== KCNJ6, G protein-activated inward rectifier potassium channel 2, Homo sapiens ==

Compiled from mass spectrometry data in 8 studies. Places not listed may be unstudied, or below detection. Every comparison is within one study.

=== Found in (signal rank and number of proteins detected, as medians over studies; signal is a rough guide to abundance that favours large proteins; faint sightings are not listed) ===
• substantia nigra  rank 2100 of 5000 (2 studies, 1100 to 3100)
• hippocampus  rank 2700 of 5300 (1 study)
• CA1 region of hippocampus  rank 2800 of 5300 (1 study)
• iPSC-derived neurons  rank 4200 of 8200 (2 studies, 3100 to 5300)

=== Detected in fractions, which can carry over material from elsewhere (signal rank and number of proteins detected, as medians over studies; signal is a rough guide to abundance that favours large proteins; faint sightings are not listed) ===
• myoblasts, membranes  rank 710 of 3000 (1 study)

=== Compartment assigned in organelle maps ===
• endoplasmic reticulum  iNeurons

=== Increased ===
• differentiation day 3 (72 h) vs proliferating myoblasts (day -1), in immortalized human KM155C25 skeletal muscle satellite cells: 1.3x (n=3)
• differentiation day 4 (96 h) vs proliferating myoblasts (day -1), in immortalized human KM155C25 skeletal muscle satellite cells: 1.4x (n=3)